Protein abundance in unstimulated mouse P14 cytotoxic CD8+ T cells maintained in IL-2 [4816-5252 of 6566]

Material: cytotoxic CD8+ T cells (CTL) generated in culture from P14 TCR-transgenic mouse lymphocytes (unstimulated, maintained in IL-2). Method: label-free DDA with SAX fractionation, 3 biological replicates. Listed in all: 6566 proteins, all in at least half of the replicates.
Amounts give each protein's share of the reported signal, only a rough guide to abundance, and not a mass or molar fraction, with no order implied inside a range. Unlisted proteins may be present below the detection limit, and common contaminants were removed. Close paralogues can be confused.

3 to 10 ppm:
* Aar2 – Protein AAR2 homolog
* Abca2 – ATP-binding cassette sub-family A member 2
* Abcd3 – ATP-binding cassette sub-family D member 3
* Abhd10 – Palmitoyl-protein thioesterase ABHD10, mitochondrial
* Adam17 – Disintegrin and metalloproteinase domain-containing protein 17
* Adi1 – Acireductone dioxygenase
* Aifm2 – Ferroptosis suppressor protein 1
* Alg9 – Alpha-1,2-mannosyltransferase ALG9
* Atp9b – Probable phospholipid-transporting ATPase IIB
* Atrip – ATR-interacting protein
* Atxn3 – Ataxin-3
* Atxn7l3b – Ataxin-7-like protein 3B
* Avl9 – Late secretory pathway protein AVL9 homolog
* Birc2 – Baculoviral IAP repeat-containing protein 2
* Bloc1s2 – Biogenesis of lysosome-related organelles complex 1 subunit 2
* Bpnt2 – Golgi-resident adenosine 3',5'-bisphosphate 3'-phosphatase
* Brca1 – Breast cancer type 1 susceptibility protein homolog
* Camsap1 – Calmodulin-regulated spectrin-associated protein 1
* Cbx4 – E3 SUMO-protein ligase CBX4
* Cemip2 – Cell surface hyaluronidase
* Cep350 – Centrosome-associated protein 350
* Cep41 – Centrosomal protein of 41 kDa
* Cep97 – Centrosomal protein of 97 kDa
* Cept1 – Choline/ethanolaminephosphotransferase 1
* Cfap20 – Cilia- and flagella-associated protein 20
* Chchd6 – MICOS complex subunit Mic25
* Ciao3 – Cytosolic iron-sulfur assembly component 3
* Ciz1 – CDKN1A interacting zinc finger protein 1
* Clp1 – Polyribonucleotide 5'-hydroxyl-kinase Clp1
* Clspn – Claspin
* Cnot6 – CCR4-NOT transcription complex subunit 6
* Cox6c – Cytochrome c oxidase subunit 6C
* Crebbp – Histone lysine acetyltransferase CREBBP
* Crip2 – Cysteine-rich protein 2
* Crtc3 – CREB-regulated transcription coactivator 3
* Cst3 – Cystatin-C
* Ctbs – Di-N-acetylchitobiase
* Ctnna2 – Catenin alpha-2
* Cyfip1 – Cytoplasmic FMR1-interacting protein 1
* Ddhd2 – Triacylglycerol hydrolase DDHD2
* Dffb – DNA fragmentation factor subunit beta
* Donson – Protein downstream neighbor of Son
* Dph6 – Diphthine--ammonia ligase
* Dpy19l1 – Protein C-mannosyl-transferase DPY19L1
* Dsn1 – Kinetochore-associated protein DSN1 homolog
* Dvl3 – Segment polarity protein dishevelled homolog DVL-3
* Eef1akmt2 – EEF1A lysine methyltransferase 2
* Eogt – EGF domain-specific O-linked N-acetylglucosamine transferase
* Esco2 – N-acetyltransferase ESCO2
* Etv6 – Transcription factor ETV6
* Fadd – FAS-associated death domain protein
* Fam98c – Family with sequence similarity 98, member C
* Fntb – Protein farnesyltransferase subunit beta
* Foxred1 – FAD-dependent oxidoreductase domain-containing protein 1
* Fra10ac1 – Protein FRA10AC1 homolog
* Golph3l – Golgi phosphoprotein 3-like
* Gpcpd1 – Glycerophosphocholine phosphodiesterase GPCPD1
* Gps2 – G protein pathway suppressor 2
* Gstcd – Glutathione S-transferase C-terminal domain-containing protein
* Gstk1 – Glutathione S-transferase kappa 1
* Gstz1 – Maleylacetoacetate isomerase
* Gtf2h4 – General transcription factor IIH subunit 4
* Hacl1 – 2-hydroxyacyl-CoA lyase 1
* Haspin – Serine/threonine-protein kinase haspin
* Hdgfl3 – Hepatoma-derived growth factor-related protein 3
* Hikeshi – Protein Hikeshi
* Hmgxb4 – High mobility group protein 2-like 1
* Ikzf3 – Zinc finger protein Aiolos
* Il7r – Interleukin-7 receptor subunit alpha
* Irf2 – Interferon regulatory factor 2
* Itgb3 – Integrin beta-3
* Junb – Transcription factor JunB
* Kdm4a – Lysine-specific demethylase 4A
* Kdm4c – Lysine-specific demethylase 4C
* Kifbp – KIF-binding protein
* Lbh – Protein LBH
* Map2k7 – Dual specificity mitogen-activated protein kinase kinase 7
* Mea1 – Male-enhanced antigen 1
* Med13 – Mediator of RNA polymerase II transcription subunit 13
* Med22 – Mediator of RNA polymerase II transcription subunit 22
* Mink1 – Misshapen-like kinase 1
* Mroh1 – Maestro heat-like repeat-containing protein family member 1
* Mtrf1l – Peptide chain release factor 1-like, mitochondrial
* N4bp1 – NEDD4-binding protein 1
* Naa20 – N-alpha-acetyltransferase 20
* Niban2 – Protein Niban 2
* Nin – Ninein
* Nlrc3 – Protein NLRC3
* Nprl3 – GATOR1 complex protein NPRL3
* Nr2c2 – Nuclear receptor subfamily 2 group C member 2
* Nrf1 – Nuclear respiratory factor 1
* Nrros – Transforming growth factor beta activator LRRC33
* Nsmce3 – Non-structural maintenance of chromosomes element 3 homolog
* Nudt14 – Uridine diphosphate glucose pyrophosphatase NUDT14
* Nusap1 – Nucleolar and spindle-associated protein 1
* P4ha2 – Prolyl 4-hydroxylase subunit alpha-2
* Panx1 – Pannexin-1
* Pask – PAS domain-containing serine/threonine-protein kinase
* Pdf – Peptide deformylase, mitochondrial
* Pigx – GPI alpha-1,4-mannosyltransferase I, stabilizing subunit
* Pip4p2 – Type 2 phosphatidylinositol 4,5-bisphosphate 4-phosphatase
* Pmm1 – Phosphomannomutase 1
* Polk – DNA polymerase kappa
* Ppm1d – Protein phosphatase 1D
* Ppp6r2 – Serine/threonine-protein phosphatase 6 regulatory subunit 2
* Praf2 – PRA1 family protein 2
* Prkra – Interferon-inducible double-stranded RNA-dependent protein kinase activator A
* Psmb5 – Proteasome subunit beta type-5
* Pusl1 – tRNA pseudouridine synthase-like 1
* Q5EBG8 – Uncharacterized protein C1orf50 homolog
* Q80X32 – UPF0461 protein C5orf24 homolog
* Q91V76 – Ester hydrolase C11orf54 homolog
* Q9CYI0 – Protein Njmu-R1
* Rasgrp1 – RAS guanyl-releasing protein 1
* Recql5 – ATP-dependent DNA helicase Q5
* Rictor – Rapamycin-insensitive companion of mTOR
* Rmi1 – RecQ-mediated genome instability protein 1
* Rmi2 – RecQ-mediated genome instability protein 2
* Rpp25l – Ribonuclease P protein subunit p25-like protein
* Sdhaf2 – Succinate dehydrogenase assembly factor 2, mitochondrial
* Sec61b – Protein transport protein Sec61 subunit beta
* Selenoo – Protein adenylyltransferase SelO, mitochondrial
* Selenot – Thioredoxin reductase-like selenoprotein T
* Sema4b – Semaphorin-4B
* Slco4a1 – Solute carrier organic anion transporter family member 4A1
* Smyd5 – Protein-lysine N-trimethyltransferase SMYD5
* Snrnp27 – U4/U6.U5 small nuclear ribonucleoprotein 27 kDa protein
* Spg21 – Maspardin
* Srfbp1 – Serum response factor-binding protein 1
* Stk11ip – Serine/threonine-protein kinase 11-interacting protein
* Stk38l – Serine/threonine-protein kinase 38-like
* Ston2 – Stonin-2
* Strada – STE20-related kinase adapter protein alpha
* Stx11 – Syntaxin-11
* Taf6l – TAF6-like RNA polymerase II p300/CBP-associated factor-associated factor 65 kDa subunit 6L
* Taf8 – Transcription initiation factor TFIID subunit 8
* Tango6 – Transport and Golgi organization protein 6 homolog
* Tbc1d10b – TBC1 domain family member 10B
* Tbc1d22a – TBC1 domain family member 22A
* Tbc1d25 – TBC1 domain family member 25
* Timm29 – Mitochondrial import inner membrane translocase subunit Tim29
* Tmem163 – Transmembrane protein 163
* Tmem259 – Membralin
* Tnfrsf1b – Tumor necrosis factor receptor superfamily member 1B
* Tnik – Traf2 and NCK-interacting protein kinase
* Tor2a – Torsin-2A
* Trac – T-cell receptor alpha chain constant
* Traf3ip2 – E3 ubiquitin ligase TRAF3IP2
* Trappc2l – Trafficking protein particle complex subunit 2-like protein
* Trappc6b – Trafficking protein particle complex subunit 6B
* Trim26 – Tripartite motif-containing protein 26
* Trim36 – E3 ubiquitin-protein ligase Trim36
* Triobp – TRIO and F-actin-binding protein
* Trpc4ap – Short transient receptor potential channel 4-associated protein
* Ttk – Dual specificity protein kinase TTK
* Urgcp – Up-regulator of cell proliferation
* Use1 – Vesicle transport protein USE1
* Wdr7 – WD repeat-containing protein 7
* Zbtb11 – Zinc finger and BTB domain-containing protein 11
* Zdhhc13 – Palmitoyltransferase ZDHHC13
* Zfp292 – Zinc finger protein 292
* Znf280d – Zinc finger protein 280D

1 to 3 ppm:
* Aasdhppt – L-aminoadipate-semialdehyde dehydrogenase-phosphopantetheinyl transferase
* Abcg2 – Broad substrate specificity ATP-binding cassette transporter ABCG2
* Abhd14b – Putative protein-lysine deacylase ABHD14B
* Abhd6 – Monoacylglycerol lipase ABHD6
* Abraxas1 – BRCA1-A complex subunit Abraxas 1
* Adat2 – tRNA-specific adenosine deaminase 2
* Adss1 – Adenylosuccinate synthetase isozyme 1
* Agap3 – Arf-GAP with GTPase, ANK repeat and PH domain-containing protein 3
* Agpat1 – 1-acyl-sn-glycerol-3-phosphate acyltransferase alpha
* Ahdc1 – Transcription factor Gibbin
* Airim – AFG2-interacting ribosome maturation factor
* Alkbh8 – tRNA (carboxymethyluridine(34)-5-O)-methyltransferase ALKBH8
* Anks1a – Ankyrin repeat and SAM domain-containing protein 1A
* Arap2 – Arf-GAP with Rho-GAP domain, ANK repeat and PH domain-containing protein 2
* Arfip2 – Arfaptin-2
* Arid3a – AT-rich interactive domain-containing protein 3A
* Arr3 – Arrestin-C
* Asf1a – Histone chaperone ASF1A
* Atp7a – Copper-transporting ATPase 1
* Bad – Bcl2-associated agonist of cell death
* Bard1 – BRCA1-associated RING domain protein 1
* Bcas3 – BCAS3 microtubule associated cell migration factor
* Bloc1s4 – Biogenesis of lysosome-related organelles complex 1 subunit 4
* Bloc1s6 – Biogenesis of lysosome-related organelles complex 1 subunit 6
* Borcs5 – BLOC-1-related complex subunit 5
* Bphl – Serine hydrolase BPHL
* Brd1 – Bromodomain-containing protein 1
* Btbd16 – BTB/POZ domain-containing protein 16
* Camk1d – Calcium/calmodulin-dependent protein kinase type 1D
* Camsap2 – Calmodulin-regulated spectrin-associated protein 2
* Casc3 – Protein CASC3
* Cbx8 – Chromobox protein homolog 8
* Ccnl1 – Cyclin-L1
* Cd6 – T-cell differentiation antigen CD6
* Cebpzos – Protein CEBPZOS
* Cenph – Centromere protein H
* Cenpt – Centromere protein T
* Cish – Cytokine-inducible SH2-containing protein
* Clybl – Citramalyl-CoA lyase, mitochondrial
* Crtc2 – CREB-regulated transcription coactivator 2
* Cwc25 – Pre-mRNA-splicing factor CWC25 homolog
* Cyb5r1 – NADH-cytochrome b5 reductase 1
* Cyhr1 – Cysteine and histidine-rich protein 1
* Dcaf12 – DDB1- and CUL4-associated factor 12
* Dcp1b – mRNA-decapping enzyme 1B
* Ddb2 – DNA damage-binding protein 2
* Dnajc25 – DnaJ homolog subfamily C member 25
* Dph7 – Diphthine methyltransferase
* Dtl – Denticleless protein homolog
* Eef2kmt – Protein-lysine N-methyltransferase EEF2KMT
* Ext2 – Exostosin-2
* Faap100 – Fanconi anemia core complex-associated protein 100
* Fads1 – Acyl-CoA (8-3)-desaturase
* Fahd2a – Oxaloacetate tautomerase Fahd2a, mitochondrial
* Fam118b – Protein FAM118B
* Fam241a – Uncharacterized protein FAM241A
* Fchsd2 – F-BAR and double SH3 domains protein 2
* Fig4 – Polyphosphoinositide phosphatase
* Fignl1 – Fidgetin-like protein 1
* Fpgs – Folylpolyglutamate synthase, mitochondrial
* Fuca2 – Plasma alpha-L-fucosidase
* Gba2 – Non-lysosomal glucosylceramidase
* Gcc1 – GRIP and coiled-coil domain-containing protein 1
* Gde1 – Glycerophosphodiester phosphodiesterase 1
* Gemin6 – Gem-associated protein 6
* Gen1 – Flap endonuclease GEN homolog 1
* Gfod1 – Glucose-fructose oxidoreductase domain-containing protein 1
* Ggnbp2 – Gametogenetin-binding protein 2
* Gja5 – Gap junction alpha-5 protein
* Gna11 – Guanine nucleotide-binding protein subunit alpha-11
* Gnb4 – Guanine nucleotide-binding protein subunit beta-4
* Gng12 – Guanine nucleotide-binding protein G(I)/G(S)/G(O) subunit gamma-12
* Golga1 – Golgin subfamily A member 1
* Gpatch1 – G patch domain-containing protein 1
* Gramd2b – GRAM domain-containing protein 2B
* Gskip – GSK3B-interacting protein
* Gtf3c5 – General transcription factor 3C polypeptide 5
* Haao – 3-hydroxyanthranilate 3,4-dioxygenase
* Hax1 – HCLS1-associated protein X-1
* Hemk1 – MTRF1L release factor glutamine methyltransferase
* Herc2 – E3 ubiquitin-protein ligase HERC2
* Herpud1 – Homocysteine-responsive endoplasmic reticulum-resident ubiquitin-like domain member 1 protein
* Hint3 – Adenosine 5'-monophosphoramidase HINT3
* Hps3 – BLOC-2 complex member HPS3
* Hpse – Heparanase
* Hs1bp3 – HCLS1-binding protein 3
* Hsd17b8 – (3R)-3-hydroxyacyl-CoA dehydrogenase
* Hspa13 – Heat shock 70 kDa protein 13
* Hvcn1 – Voltage-gated hydrogen channel 1
* Ice2 – Little elongation complex subunit 2
* Ifih1 – Interferon-induced helicase C domain-containing protein 1
* Ifrd2 – Interferon-related developmental regulator 2
* Ift22 – Intraflagellar transport protein 22 homolog
* Ikzf4 – Zinc finger protein Eos
* Ing3 – Inhibitor of growth protein 3
* Iqsec1 – IQ motif and SEC7 domain-containing protein 1
* Itfg1 – T-cell immunomodulatory protein
* Itfg2 – KICSTOR complex protein ITFG2
* Jade2 – E3 ubiquitin-protein ligase Jade-2
* Jakmip1 – Janus kinase and microtubule-interacting protein 1
* Jarid2 – Protein Jumonji
* Jun – Transcription factor Jun
* Kat2a – Histone acetyltransferase KAT2A
* Kctd10 – BTB/POZ domain-containing adapter for CUL3-mediated RhoA degradation protein 3
* Kctd17 – Potassium channel tetramerisation domain containing 17
* Kif3b – Kinesin-like protein KIF3B
* Kmt2c – Histone-lysine N-methyltransferase 2C
* L3mbtl2 – Lethal(3)malignant brain tumor-like protein 2
* Lamc1 – Laminin subunit gamma-1
* Ldhb – L-lactate dehydrogenase B chain
* Lfng – Beta-1,3-N-acetylglucosaminyltransferase lunatic fringe
* Lhpp – Phospholysine phosphohistidine inorganic pyrophosphate phosphatase
* Lipe – Hormone-sensitive lipase
* Lsm10 – U7 snRNA-associated Sm-like protein LSm10
* Lta – Lymphotoxin-alpha
* Lzts1 – Leucine zipper putative tumor suppressor 1
* Map3k3 – Mitogen-activated protein kinase kinase kinase 3
* Marchf5 – E3 ubiquitin-protein ligase MARCHF5
* Marf1 – Meiosis regulator and mRNA stability factor 1
* Mcfd2 – Multiple coagulation factor deficiency protein 2 homolog
* Mcrs1 – Microspherule protein 1
* Med16 – Mediator of RNA polymerase II transcription subunit 16
* Med19 – Mediator of RNA polymerase II transcription subunit 19
* Med25 – Mediator of RNA polymerase II transcription subunit 25
* Med30 – Mediator of RNA polymerase II transcription subunit 30
* Mef2a – Myocyte-specific enhancer factor 2A
* Mettl17 – Ribosome assembly protein METTL17, mitochondrial
* Mettl21A – Protein N-lysine methyltransferase METTL21A
* Mettl6 – tRNA N(3)-cytidine methyltransferase METTL6
* Mfsd8 – Major facilitator superfamily domain-containing protein 8
* Mllt1 – Btk-PH-domain binding protein
* Mnt – Max-binding protein MNT
* Mocos – Molybdenum cofactor sulfurase
* Mospd2 – Motile sperm domain-containing protein 2
* Mrgbp – MRG/MORF4L-binding protein
* Mrpl47 – Large ribosomal subunit protein uL29m
* Mrpl52 – Large ribosomal subunit protein mL52
* Mrpl55 – Large ribosomal subunit protein mL55
* Mrps25 – Small ribosomal subunit protein mS25
* Mtf2 – Metal-response element-binding transcription factor 2
* Mutyh – Adenine DNA glycosylase
* Myo15b – Myosin XVB
* Myo1e – Unconventional myosin-Ie
* Nab2 – NGFI-A-binding protein 2
* Nabp2 – SOSS complex subunit B1
* Nadk2 – NAD kinase 2, mitochondrial
* Nagpa – N-acetylglucosamine-1-phosphodiester alpha-N-acetylglucosaminidase
* Ndfip2 – NEDD4 family-interacting protein 2
* Ndufb11 – NADH dehydrogenase [ubiquinone] 1 beta subcomplex subunit 11, mitochondrial
* Nfrkb – Nuclear factor related to kappa-B-binding protein
* Nfxl1 – Nuclear transcription factor, X-box binding-like 1
* Nkiras2 – NF-kappa-B inhibitor-interacting Ras-like protein 2
* Nopchap1 – NOP protein chaperone 1
* Nr2c1 – Nuclear receptor subfamily 2 group C member 1
* Nsl1 – Kinetochore-associated protein NSL1 homolog
* Ogfod1 – Prolyl 3-hydroxylase OGFOD1
* Optn – Optineurin
* Otulinl – Inactive ubiquitin thioesterase OTULINL
* P01852 – T-cell receptor beta-1 chain C region
* P2rx7 – P2X purinoceptor 7
* Pbxip1 – Pre-B-cell leukemia transcription factor-interacting protein 1
* Pdzd11 – PDZ domain-containing protein 11
* Peli1 – E3 ubiquitin-protein ligase pellino homolog 1
* Phc2 – Polyhomeotic-like protein 2
* Piezo1 – Piezo-type mechanosensitive ion channel component 1
* Pim1 – Serine/threonine-protein kinase pim-1
* Pip5k1a – Phosphatidylinositol 4-phosphate 5-kinase type-1 alpha
* Pla2g15 – Lysosomal phospholipase A and acyltransferase
* Plxdc2 – Plexin domain-containing protein 2
* Pnpla2 – Patatin-like phospholipase domain-containing protein 2
* Pnpo – Pyridoxine-5'-phosphate oxidase
* Pold4 – DNA polymerase delta subunit 4
* Polr3b – DNA-directed RNA polymerase III subunit RPC2
* Polr3d – DNA-directed RNA polymerase III subunit RPC4
* Polr3e – DNA-directed RNA polymerase III subunit RPC5
* Polr3h – DNA-directed RNA polymerase III subunit RPC8
* Pot1 – Protection of telomeres protein 1
* Ppp1r11 – E3 ubiquitin-protein ligase PPP1R11
* Prag1 – Inactive tyrosine-protein kinase PRAG1
* Prkci – Protein kinase C iota type
* Prr11 – Proline-rich protein 11
* Psmg2 – Proteasome assembly chaperone 2
* Psrc1 – Proline/serine-rich coiled-coil protein 1
* Q3TTL0 – Uncharacterized protein C3orf38 homolog
* Q8VCE4 – Uncharacterized protein C9orf40 homolog
* R3hdm2 – R3H domain-containing protein 2
* Rab33b – Ras-related protein Rab-33B
* Rab3d – Ras-related protein Rab-3D
* Rabggtb – Geranylgeranyl transferase type-2 subunit beta
* Rad51ap1 – RAD51-associated protein 1
* Rad51c – DNA repair protein RAD51 homolog 3
* Rai14 – Ankycorbin
* Rbsn – Rabenosyn-5
* Rce1 – CAAX prenyl protease 2
* Rmnd5a – E3 ubiquitin-protein ligase RMND5A
* Rnaseh1 – Ribonuclease H1
* Rnf123 – E3 ubiquitin-protein ligase RNF123
* Rnf4 – E3 ubiquitin-protein ligase RNF4
* Rnf6 – E3 ubiquitin-protein ligase RNF6
* Rnpc3 – RNA-binding region-containing protein 3
* Rp1 – Oxygen-regulated protein 1
* Rpp38 – Ribonuclease P protein subunit p38
* Rps6ka4 – Ribosomal protein S6 kinase alpha-4
* Rps6kb2 – Ribosomal protein S6 kinase beta-2
* Rpusd4 – Pseudouridylate synthase RPUSD4, mitochondrial
* Rreb1 – Ras-responsive element-binding protein 1
* Rtn4ip1 – NAD(P)H oxidoreductase RTN4IP1, mitochondrial
* Scaf1 – Splicing factor, arginine/serine-rich 19
* Scamp4 – Secretory carrier-associated membrane protein 4
* Scube1 – Signal peptide, CUB and EGF-like domain-containing protein 1
* Sde2 – Splicing regulator SDE2
* Selenow – Selenoprotein W
* Senp1 – Sentrin-specific protease 1
* Septin3 – Neuronal-specific septin-3
* Serpine2 – Glia-derived nexin
* Sesn2 – Sestrin-2
* Skap2 – Src kinase-associated phosphoprotein 2
* Slc20a1 – Sodium-dependent phosphate transporter 1
* Slc38a9 – Neutral amino acid transporter 9
* Slc9a9 – Sodium/hydrogen exchanger 9
* Slfn14 – Protein SLFN14
* Smad4 – Mothers against decapentaplegic homolog 4
* Smarcal1 – SWI/SNF-related matrix-associated actin-dependent regulator of chromatin subfamily A-like protein 1
* Sp4 – Transcription factor Sp4
* Spata13 – Spermatogenesis-associated protein 13
* St14 – Suppressor of tumorigenicity 14 protein homolog
* St3gal4 – CMP-N-acetylneuraminate-beta-galactosamide-alpha-2,3-sialyltransferase 4
* St6gal1 – Beta-galactoside alpha-2,6-sialyltransferase 1
* Stim2 – Stromal interaction molecule 2
* Stx6 – Syntaxin-6
* Supt20h – Transcription factor SPT20 homolog
* Tars3 – Threonine--tRNA ligase 2, cytoplasmic
* Tatdn1 – Deoxyribonuclease TATDN1
* Tatdn2 – TatD DNase domain containing 2
* Tbc1d17 – TBC1 domain family member 17
* Tbck – TBC domain-containing protein kinase-like protein
* Ten1 – CST complex subunit TEN1
* Tfap4 – Activator protein 4
* Tjp1 – Tight junction protein 1
* Tmco1 – Calcium load-activated calcium channel
* Tmem126a – Transmembrane protein 126A
* Tmem201 – Transmembrane protein 201
* Tmem41b – Transmembrane protein 41B
* Tmem50a – Transmembrane protein 50A
* Tnfaip3 – Tumor necrosis factor alpha-induced protein 3
* Tnfrsf26 – Tumor necrosis factor receptor superfamily member 26
* Tnfsf11 – Tumor necrosis factor ligand superfamily member 11
* Tor4a – Torsin-4A
* Tp53bp2 – Apoptosis-stimulating of p53 protein 2
* Trim24 – Transcription intermediary factor 1-alpha
* Trmo – tRNA (adenine(37)-N6)-methyltransferase
* Ttf1 – Transcription termination factor 1
* Txlng – Gamma-taxilin
* Tyk2 – Non-receptor tyrosine-protein kinase TYK2
* Ubac1 – Ubiquitin-associated domain-containing protein 1
* Ubap1 – Ubiquitin-associated protein 1
* Ubr3 – E3 ubiquitin-protein ligase UBR3
* Uevld – Ubiquitin-conjugating enzyme E2 variant 3
* Ulbp1 – UL16 binding protein 1
* Uqcc4 – Ubiquinol-cytochrome c reductase complex assembly factor 4
* Usp1 – Ubiquitin carboxyl-terminal hydrolase 1
* Vars2 – Valine--tRNA ligase, mitochondrial
* Vps37a – Vacuolar protein sorting-associated protein 37A
* Vti1a – Vesicle transport through interaction with t-SNAREs homolog 1A
* Wdr41 – WD repeat-containing protein 41
* Wdr83 – WD repeat domain-containing protein 83
* Whr1 – Winged helix repair factor 1
* Wipi2 – WD repeat domain phosphoinositide-interacting protein 2
* Xpnpep3 – Xaa-Pro aminopeptidase 3
* Zc3hav1l – Zinc finger CCCH-type antiviral protein 1-like
* Zcchc17 – Zinc finger CCHC domain-containing protein 17
* Zhx1 – Zinc fingers and homeoboxes protein 1
* Znf143 – Zinc finger protein 143
* Znf280c – Zinc finger protein 280C
* Znf609 – Zinc finger protein 609